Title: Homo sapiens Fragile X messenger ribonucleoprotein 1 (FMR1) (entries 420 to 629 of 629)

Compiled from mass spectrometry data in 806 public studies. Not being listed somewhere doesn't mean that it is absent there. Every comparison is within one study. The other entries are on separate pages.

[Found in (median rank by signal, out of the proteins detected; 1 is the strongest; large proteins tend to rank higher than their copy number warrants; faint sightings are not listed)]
- primary hepatocytes: no. 3000 of 5400 (2 studies, 2200 to 3800)
- head and neck squamous cell carcinoma tumor: no. 4000 of 9200 (1 study)
- MDA-MB-415 cells: no. 2600 of 4000 (1 study)
- HFFF-TERT fibroblasts (Homo sapiens with human cytomegalovirus): no. 3200 of 5800 (1 study)
- JHOC-5 cells: no. 3400 of 6900 (2 studies, 2600 to 4300)
- TEX cells: no. 3400 of 6800 (1 study)
- HFFF2 cells (Homo sapiens with Human betaherpesvirus 5): no. 3500 of 6800 (1 study)
- AGS cells: no. 3400 of 6400 (2 studies, 3200 to 3500)
- DU145 cells: no. 3300 of 6200 (2 studies, 2700 to 3900)
- HUVEC: no. 3700 of 7500 (4 studies, 3200 to 4600)
- tumor pericytes: no. 3200 of 5600 (1 study)
- LGG275 astrocytoma cells: no. 3100 of 5300 (1 study)
- pancreas: no. 3400 of 6200 (1 study)
- temporal cortex: no. 3000 of 4800 (2 studies, 2900 to 3000)
- HEL92.1.7 cells: no. 3300 of 5800 (1 study)
- peripheral blood leukemia cells: no. 3200 of 5600 (3 studies, 3000 to 3600)
- cardiac endothelial cells: no. 4000 of 8400 (1 study)
- carotid atherosclerotic plaque: no. 2900 of 4400 (1 study)
- skin: no. 3000 of 5000 (4 studies, 2300 to 3300)
- liver sinusoidal endothelial cells: no. 3600 of 6800 (1 study)
- lung endothelial cells: no. 4000 of 8500 (1 study)
- UT-7 cells: no. 3300 of 5900 (1 study)
- SK-N-SH cells (Homo sapiens with Severe acute respiratory syndrome coronavirus 2): no. 3000 of 4600 (1 study)
- synovial fibroblasts: no. 3400 of 6000 (1 study)
- liver endothelial cells: no. 4000 of 8400 (1 study)
- SK-N-BE(2)-C cells: no. 3000 of 4700 (1 study)
- colorectal tumor: no. 3900 of 8000 (2 studies, 3700 to 4100)
- induced pluripotent stem cells: no. 3900 of 7800 (11 studies, middle half 3300 to 4000)
- craniopharyngioma: no. 3200 of 5300 (1 study)
- iPSC-derived microglia: no. 3600 of 6700 (2 studies, 3300 to 3900)
- vertebra bone marrow: no. 3200 of 5400 (1 study)
- skin fibroblasts: no. 2900 of 4300 (4 studies, 2400 to 3800)
- RS4;11 cells: no. 3400 of 5800 (1 study)
- leukemic stem/progenitor cells: no. 3900 of 7800 (1 study)
- HPNE cells: no. 3100 of 4900 (1 study)
- hippocampal graft (Homo sapiens with Mus musculus): no. 3800 of 7600 (1 study)
- KG-1a cells: no. 3400 of 6000 (1 study)
- LNCaP AI cells: no. 3600 of 6700 (1 study)
- MRC-5 cells: no. 3400 of 5900 (1 study)
- HFF-1 cells: no. 3800 of 7200 (2 studies, 3200 to 4400)
- pelvis bone marrow: no. 3300 of 5500 (1 study)
- trophoblast stem cells: no. 3200 of 5200 (2 studies, 2600 to 3800)
- monocyte-derived macrophages: no. 3400 of 5700 (3 studies, 2700 to 3800)
- cultured adipocytes: no. 3500 of 6000 (1 study)
- organotypic epidermis: no. 3700 of 6700 (1 study)
- memory T cells: no. 3400 of 5500 (1 study)
- hepatic stellate cells: no. 3600 of 6400 (1 study)
- PL-21 cells: no. 3400 of 5700 (1 study)
- MRC-5 cells (Homo sapiens with Simian adenovirus Y25 with Severe acute respiratory syndrome coronavirus 2): no. 3500 of 5900 (1 study)
- K562 cells: no. 3800 of 7100 (12 studies, middle half 3500 to 4300)
- skin tumor: no. 3700 of 6500 (1 study)
- SET-2 cells: no. 3500 of 5900 (1 study)
- adrenal gland: no. 3800 of 6900 (2 studies, 2400 to 5100)
- interventricular septum: no. 3400 of 5400 (1 study)
- KG-1 cells: no. 3500 of 6000 (1 study)
- colon: no. 3000 of 4300 (3 studies, 520 to 3200)
- CD4+ T cells: no. 4000 of 7700 (2 studies, 3600 to 4500)
- pelvis: no. 3400 of 5400 (1 study)
- SD-1 cells: no. 3500 of 5700 (1 study)
- bone marrow mesenchymal stem cells: no. 3900 of 7100 (1 study)
- blood outgrowth endothelial cells: no. 4200 of 8300 (1 study)
- CD4+ CAR-T cells: no. 3300 of 5100 (1 study)
- oral squamous cell carcinoma: no. 3100 of 4600 (1 study)
- transplanted colon organoids: no. 3200 of 4700 (1 study)
- A549 cells (Homo sapiens with Influenza B virus): no. 3400 of 5300 (1 study)
- perirhinal cortex: no. 3300 of 4900 (1 study)
- left ventricle: no. 3900 of 6700 (2 studies, 2800 to 5000)
- vertebra: no. 3600 of 5700 (1 study)
- OCI-AML5 cells: no. 3700 of 5900 (1 study)
- MV4-11 cells: no. 4000 of 7000 (4 studies, 3700 to 4500)
- HFFF2 cells: no. 3900 of 6700 (1 study)
- naive T cells: no. 3600 of 5400 (1 study)
- stem cell-derived cerebral organoids: no. 3600 of 5600 (1 study)
- exocrine pancreas: no. 4000 of 6700 (1 study)
- placenta barrier model: no. 4100 of 7000 (1 study)
- OCI-AML2 cells: no. 3800 of 6100 (1 study)
- cervical squamous cell carcinoma cells: no. 3900 of 6300 (1 study)
- myocardium: no. 3800 of 6000 (1 study)
- iPSC-derived endothelial cells: no. 4000 of 6700 (1 study)
- colon cancer cells: no. 3900 of 6100 (1 study)
- germinal vesicle oocytes: no. 3800 of 6000 (1 study)
- PLB-985 cells: no. 3800 of 5900 (1 study)
- ML-2 cells: no. 3800 of 5800 (1 study)
- H1299 cells: no. 4300 of 7300 (3 studies, 2700 to 4900)
- thoracic aorta: no. 4100 of 6800 (1 study)
- skin organoid epidermis: no. 4200 of 7100 (1 study)
- MOLM-13 cells: no. 4400 of 7600 (2 studies, 3900 to 4900)
- Mono-Mac-6 cells: no. 3900 of 6000 (1 study)
- ME-1 cells: no. 3800 of 5800 (1 study)
- pluripotent stem cells: no. 3800 of 5600 (1 study)
- endothelial colony forming cells: no. 4600 of 8300 (1 study)
- microglia: no. 4300 of 7200 (1 study)
- EOL-1 cells: no. 3900 of 5900 (1 study)
- MM6 cells: no. 3900 of 5900 (1 study)
- LS174T cells: no. 4000 of 6000 (1 study)
- OCI-AML3 cells: no. 4100 of 6000 (1 study)
- NB4 cells: no. 4100 of 6000 (1 study)
- MFM223 and MDA-MB-231 cells: no. 4400 of 6900 (1 study)
- AML cells: no. 4200 of 6000 (3 studies, 2500 to 4200)

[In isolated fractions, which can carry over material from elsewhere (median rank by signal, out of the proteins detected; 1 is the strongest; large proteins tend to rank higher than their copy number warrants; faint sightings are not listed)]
- rhabdomyosarcoma cells, membranes: no. 540 of 4500 (1 study)
- HEK293T cells, microsomes: no. 680 of 6400 (1 study)
- HEK293F cells, sucrose cushion pellet: no. 390 of 2000 (1 study)
- OVCAR-8 cells, cell surface: no. 330 of 1300 (1 study)
- NCCIT cells, membranes: no. 690 of 3400 (1 study)
- Huh7 cells, cytoplasm: no. 900 of 5700 (1 study)
- BEAS-2B cells, nucleus: no. 940 of 3600 (1 study)
- fibroblasts, organelles (Homo sapiens with Murine respirovirus): no. 1400 of 6700 (1 study)
- fibroblasts, organelles: no. 1600 of 6700 (1 study)
- engineered vascular tissue, ECM-enriched extract (guanidine): no. 1900 of 7800 (1 study)
- HBEC34-KT cells, culture medium: no. 1500 of 5000 (1 study)

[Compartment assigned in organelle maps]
- high-density nucleosol, including ribosome: HCC827 cells, MCF7 cells, NCI-H322 cells, U251 cells
- nucleus: U2OS cells, NCI-H1975 cells

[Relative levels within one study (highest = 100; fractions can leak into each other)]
- PC-3 cells 100, ABC-1 cells 18
- BT-549 cells 100, HCC70 cells 84, HCC1187 cells 82, MCF7 cells 77, down to SK-BR-3 cells 52
- SUM149PT cells 100, MCF7 cells 81, BT-20 cells 75, MDA-MB-157 cells 72, down to HCC1143 cells 48
- HT-29 cells 100, RKO cells 64, induced pluripotent stem cells 49
- embryoid bodies 100, embryonic stem cells 57, foreskin fibroblasts 47
- SK-MEL-1 cells 100, A375 cells 66, G-361 cells 62, RPMI-7951 cells 58, down to SK-MEL-3 cells 35
- COR-L24 cells 100, TT cells 67, KYSE-270 cells 37, SU.86.86 cells 36
- 2102Ep cells 100, foreskin fibroblasts 30, embryonic stem cells 18
- HEK293T cells 100, CAL-33 cells 57, SK-N-AS cells 50, Jurkat cells 49
- HEK293T cells 100, HCT116 cells 45, RPE1 cells 41, U2OS cells 39
- SNU-387 cells 100, HLF cells 94, PH5CH hepatocytes 86, HLE cells 86, down to Hep3B cells 35
- MCF7 cells 100, NCI-H1975 cells 89, LPS141 cells 83, SK-MEL-2 cells 70, down to K562 cells 26
- Panc 10.05 cells 100, SW1990 cells 82, AsPC-1 cells 43, PANC-1 cells 42, down to MIA PaCa-2 cells 27
- PH5CM-LTb1 cells 100, SNU-387 cells 69, HLF cells 64, PH5CH-LTm cells 64, down to Hep3B cells 24
- MOLM-16 cells 100, K562 cells 60, NOMO-1 cells 34
- BT-549 cells 100, MDA-MB-231 cells 37, MCF10A cells 19
- fractions of HEK293T cells: microsomes 100, whole 88, REEP5-positive ER membrane vesicles 34
- fractions of HEK293T cells: microsomes 100, whole 68, SEC61b-positive ER membrane vesicles 30

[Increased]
- IFN-beta deltaS13 10x vs mock — human A549 lung epithelial cells carrying an ISG15-promoter Renilla reporter (AIR cells) — 1.7-fold (n=3)
- TGF-β1 (2 ng/ml, days 7-13) vs untreated, both at day 13 — primary human alveolar type 2 epithelial cells cultured in decellularized human lung slices (newly synthesized proteins) — quantified only in TGF-β1 day 13 (n=4)
- nsp15 H235A EndoU mutant vs wild-type SARS-CoV-2 (72 h) — human stem cell-derived lung alveolar type II epithelial cells — 1.6-fold (n=3)
- nsp15 K290A EndoU mutant vs wild-type SARS-CoV-2 (72 h) — human stem cell-derived lung alveolar type II epithelial cells — 1.8-fold (n=3)
- TGS1 knockdown vs control shRNA — human acute myeloid leukaemia cells — 1.6-fold (n=3)
- BT-549 triple-negative breast cancer cells vs non-tumorigenic MCF-10A cells — human BT-549 breast cancer cells vs human MCF-10A breast epithelial cells — 5.2-fold (n=9)
- development group (neonates and infants) vs children and adults — brain microvessels isolated from post-mortem human cortex — 2-fold (n=10)
- day 25 vs day 0 of differentiation — human cerebral organoids derived from stem cells — 1.3-fold (n=4)
- day 43 vs day 0 of differentiation — human cerebral organoids derived from stem cells — 1.6-fold (n=4)
- day 70 vs day 0 of differentiation — human cerebral organoids derived from stem cells — 1.7-fold (n=4)
- day 120 vs day 0 of differentiation — human cerebral organoids derived from stem cells — 1.6-fold (n=4)
- primary colorectal cancer tumour vs normal colon tissue — formalin-fixed paraffin-embedded tissue from colorectal cancer patients — 1.9-fold (n=16)
- colorectal cancer tumor vs adjacent normal tissue — colon tissue from colorectal cancer patients — 2.1-fold (n=45)
- cysteine vs untreated — human cultured cells — 1.7-fold (n=3)
- 60 days of differentiation vs undifferentiated stem cells — human neocortex-derived neuroepithelial stem cell cultures — 1.5-fold (n=3)
- embryoid bodies vs iPSCs — embryoid bodies differentiated from human hi12 iPSCs vs human hi12 induced pluripotent stem cells — 1.4-fold (n=3)
- embryoid body differentiation vs undifferentiated stem cells — embryoid bodies differentiated from human HS980 embryonic stem cells vs human HS980 embryonic stem cells — 1.7-fold (n=3)
- neoplastic parenchyma vs histologically healthy acinar parenchyma — microdissected parenchymal regions of pancreas from pancreatic ductal adenocarcinoma patients — 2.8-fold (n=9)
- MRPS27 knockout vs wild type — human HEK293 cells — 1.9-fold (n=4)
- MRPS31 knockout vs wild type — human HEK293 cells — 2-fold (n=4)
- simvastatin (25 µM, 48 h) vs vehicle control — human HepG2 cells — quantified only in simvastatin (n=3, technical repeats)
- HCMV infection (48 h) vs mock, in ZAP knockout cells — human HFF-1 foreskin fibroblasts — 1.6-fold (n=4)
- PSTK knockout vs wild type — human HT-1080 cells — 1.6-fold (n=5)
- 50 µM mitragynine (24 h) vs DMSO vehicle — human HT-29 colorectal adenocarcinoma cells — 1.9-fold (n=5)
- Ngn2-induced neurons (18 days) vs hiPSCs — human hiPSC-derived Ngn2-induced neurons vs human hiPSCs — 2.7-fold (n=2)
- day 1 vs day 0 of neuronal differentiation — H9 human embryonic stem cells differentiating into induced neurons by NGN2 induction — 1.4-fold (n=2)
- day 2 vs day 0 of neuronal differentiation — H9 human embryonic stem cells differentiating into induced neurons by NGN2 induction — 1.9-fold (n=2)
- day 4 vs day 0 of neuronal differentiation — H9 human embryonic stem cells differentiating into induced neurons by NGN2 induction — 2.8-fold (n=2)
- day 6 vs day 0 of neuronal differentiation — H9 human embryonic stem cells differentiating into induced neurons by NGN2 induction — 2.7-fold (n=2); this study has 3 more such comparisons
- day 7 of neuronal induction vs undifferentiated iPSCs — human iPSC-derived cells carrying doxycycline-inducible NGN2, cultured feeder-free — 2.7-fold (n=3)
- day 14 of neuronal induction vs undifferentiated iPSCs — human iPSC-derived cells carrying doxycycline-inducible NGN2, cultured feeder-free — 2.1-fold (n=3)
- day 17 of differentiation vs day 0 — human induced pluripotent stem cells differentiated into keratinocytes in culture — 3.2-fold (n=5)
- day 3 of neuronal differentiation vs undifferentiated iPSCs — human KOLF2.1J iPSCs differentiated into neurons in culture — 1.6-fold (n=5)
- day 7 of neuronal differentiation vs undifferentiated iPSCs — human KOLF2.1J iPSCs differentiated into neurons in culture — 1.6-fold (n=5)
- day 3 vs day 0 of doxycycline-induced NGN3 differentiation — human NGN3-inducible iPSC-derived neurons (NGN3m line) differentiated in culture — 1.7-fold (n=3)
- hepatocellular carcinoma tumor vs adjacent non-tumor tissue — liver tissue from patients with hepatocellular carcinoma — 2.9-fold (n=124)
- compound T (48 h) vs DMSO — human LNCaP cells — 1.5-fold (n=3)
- long-term estrogen-deprived (LTED) vs parental, both serum-starved and unstimulated — human MCF7 breast cancer cells — 1.7-fold (n=3)
- long-term estrogen deprivation vs parental regular medium — human MCF7 breast cancer cells — 1.5-fold (n=3)
- MDA-MB-231 triple-negative breast cancer cells vs non-tumorigenic MCF-10A cells — human MDA-MB-231 breast cancer cells vs human MCF-10A breast epithelial cells — 1.8-fold (n=9)
- differentiation time point 10 vs time point 1 — human iPSC-derived patterned motor neurons — 5.4-fold (n=2)
- CAF-induced MDSC vs immature dendritic cells — monocyte-derived myeloid cells from healthy human blood donors — quantified only in CAF-induced MDSC (n=3)
- IFN-γ (48 h) vs no IFN-γ, both with negative control siRNA — human NCI-H1944 lung adenocarcinoma cells — 1.4-fold (n=3)
- IFN-γ (48 h) vs no IFN-γ, both with PTP4A1 siRNA — human NCI-H1944 lung adenocarcinoma cells — 1.4-fold (n=3)
- neural progenitor cells vs pluripotent stem cells — neural progenitor cells differentiated from human induced pluripotent stem cells vs human induced pluripotent stem cells — 2.1-fold (n=6)
- 4 days vs 0 min of differentiation — human pluripotent stem cells differentiating into cerebral organoids — 1.3-fold (n=4)
- 8 days vs 0 min of differentiation — human pluripotent stem cells differentiating into cerebral organoids — 1.6-fold (n=4)
- Semliki Forest virus infection vs mock — human THP-1 cells — 2.3-fold (n=4)

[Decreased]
- primary colorectal carcinoma vs normal adjacent mucosa — colon tissue of patients with metastatic colorectal cancer — 8-fold (n=4)
- HSV-1 RF (3 h) vs mock — nuclear fraction of primary human foreskin fibroblasts — 2.2-fold (n=3)
- cerebral amyloid angiopathy vs non-demented controls (Braak 0-3) — frontal cortex tissue homogenates from human donors — 2-fold (n=5)
- E326K GCase overexpression vs empty vector — human Flp-In T-REx HEK293 cells inducibly expressing V5-FLAG-tagged GCase or empty vector — 1.7-fold (n=2)
- L444P GCase overexpression vs empty vector — human Flp-In T-REx HEK293 cells inducibly expressing V5-FLAG-tagged GCase or empty vector — 1.4-fold (n=2)
- NDUFAF1 knockout vs wild type — human HEK293T cells — 1.6-fold (n=3)
- cysteine-free medium vs complete medium (24 h) — human HEK293T cells — 1.7-fold (n=4)
- follistatin vs untreated — human embryonic stem cell-derived skeletal muscle myotubes (GENEA016 line) differentiated in culture — 1.6-fold (n=3)
- ionizing radiation-induced senescence vs proliferating cells — human hTERT RPE-1 retinal pigment epithelial cells — 1.5-fold (n=4)
- Torin vs untreated, in quintuple ER-phagy receptor knockout — day-12 induced neurons derived from human H9 embryonic stem cells — 1.3-fold (n=3)
- chronic BRAF-inhibitor resistant vs parental, both DMSO-treated — human K029A melanoma cells — 1.4-fold (n=3)
- imatinib-resistant ImR vs parental K562, both drug-free — human K562 chronic myeloid leukemia cells and their imatinib-resistant derivative ImR — 1.5-fold (n=4)
- liver metastasis vs normal adjacent colon mucosa — liver tissue of patients with metastatic colorectal cancer vs colon tissue of patients with metastatic colorectal cancer — 10-fold (n=4)
- NEDD4 siRNA knockdown vs control siRNA — human MDA-MB-231 breast cancer cells — 1.3-fold (n=3)
- day 10 vs day 1 of differentiation, with IGF1 — primary human myotubes differentiated in culture from skeletal muscle myoblasts in serum-free medium — 1.8-fold (n=4)
- day 59 duct-like organoids vs day 13 pancreatic progenitors — pancreatic cells differentiated in vitro from human embryonic stem cell line HUES8 — 1.3-fold (n=3)
- fragile X syndrome vs control — neurons differentiated from human pluripotent stem cells — 4.8-fold (n=4)
- SW620 vs SW480 cells — human SW620 colorectal adenocarcinoma cells vs human SW480 colorectal adenocarcinoma cells — 1.4-fold (n=3)

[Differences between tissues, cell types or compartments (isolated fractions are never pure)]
- embryonal carcinoma cells vs foreskin fibroblasts — Homo sapiens — 2.8-fold higher (n=3)
- nucleus vs cytoplasm in mock-infected cells — Homo sapiens cultured cells — 6.3-fold higher (n=4)
- nuclear vs cytoplasmic fraction, mock-infected — Homo sapiens foreskin fibroblasts — 2.3-fold higher (n=3)
- HT-29 cells vs iPSCs — Homo sapiens — 2.1-fold higher (n=3)
- hiPS cells vs HEK293 cells, both carrying inducible KRAB-dCas9 — Homo sapiens — 3.8-fold lower (n=3)
- CD44-negative GLAST-negative oligodendrocyte-like cells vs CD44-positive GLAST-positive astrocyte-like cells — sorted cells of the IDH1-mutant astrocytoma-derived line LGG275 after growth factor withdrawal — 1.6-fold higher (n=3)
- hSYN1::dTomato+ neurons vs SOX2::EGFP+ progenitors at day 40 — Homo sapiens — 1.4-fold higher (n=3)
- RKO cells vs iPSCs — Homo sapiens — 1.3-fold higher (n=3)

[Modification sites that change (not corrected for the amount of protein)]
- K128 acetylation (Q06787): HDAC3 knockout with catalytically inactive HDAC3 vs wild type — human HAP1 cells — 1.6-fold lower (n=3)
- K353 acetylation (Q06787): HDAC3 knockout with catalytically inactive HDAC3 vs wild type — human HAP1 cells — 1.9-fold lower (n=3)
- K74 acetylation (Q06787): HDAC3 knockout with catalytically inactive HDAC3 vs wild type — human HAP1 cells — 1.4-fold lower (n=3)
- S557 phosphorylation (Q06787): vvDD-IL2 vaccinia virus infection vs mock — human PANC-1 pancreatic carcinoma cells — 1.7-fold higher (n=4)
- S599 phosphorylation (Q06787): vvDD-IL2 vaccinia virus infection vs mock — human PANC-1 pancreatic carcinoma cells — 5.3-fold higher (n=4)
- S600 phosphorylation (Q06787): vvDD-IL2 vaccinia virus infection vs mock — human PANC-1 pancreatic carcinoma cells — 6-fold higher (n=4)